dao-5 (Nucleolar protein dao-5) in Caenorhabditis elegans

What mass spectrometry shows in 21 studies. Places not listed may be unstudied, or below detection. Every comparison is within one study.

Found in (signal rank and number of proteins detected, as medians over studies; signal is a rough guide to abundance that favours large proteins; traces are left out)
* gonad	#270 of 2500 (1 study)
* L4 larva	#570 of 6000 (1 study)
* whole animal	#600 of 5000 (3 studies, 380 to 740)
* young adult	#700 of 4900 (3 studies, 150 to 830)
* whole body	#860 of 5100 (5 studies, 340 to 1800)
* adult worm	#600 of 2100 (1 study)
* whole organism	#1200 of 4100 (6 studies, 500 to 2200)
* intestine	#1000 of 2100 (1 study)
* gravid adult	#1400 of 3400 (1 study)

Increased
* adult day 10 vs adult day 5 [single whole adult Caenorhabditis elegans worms]: 1.9× (n=10)
* day 6 vs day 0, wild type [insoluble protein aggregates from Caenorhabditis elegans]: 16× (n=3)
* ncl-1 RNAi vs control RNAi at adult day 6 [whole adult Caenorhabditis elegans worms fed E. coli HT115]: 1.7× (n=5)
* ncl-1 RNAi vs control RNAi at adult day 12 [whole adult Caenorhabditis elegans worms fed E. coli HT115]: 2× (n=5)

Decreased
* adult day 5 vs adult day 1 [single whole adult Caenorhabditis elegans worms]: 2.3× (n=11)
* adult day 12 vs adult day 2, both control RNAi [whole adult Caenorhabditis elegans worms fed E. coli HT115]: 2.1× (n=5)
* 200 µg/mL silica nanoparticles vs water mock control [whole 4-day-old adult Caenorhabditis elegans EG1285 unc-47p::GFP GABAergic reporter worms]: 1.8× (n=6)
* cisplatin (300 ug/ml, 6 h) vs untreated, in sek-1 mutants [1-day-old adult Caenorhabditis elegans sek-1 mutant worms]: 1.5× (n=4)

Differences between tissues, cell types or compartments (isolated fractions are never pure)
* gonad vs intestine, single-worm tissue [Caenorhabditis elegans]: 6.5× higher (n=6)
* gonad vs intestine, tissue pooled from five worms [Caenorhabditis elegans]: 3.5× higher (n=4)
* gonad vs intestine [Caenorhabditis elegans]: 7.2× higher (n=3)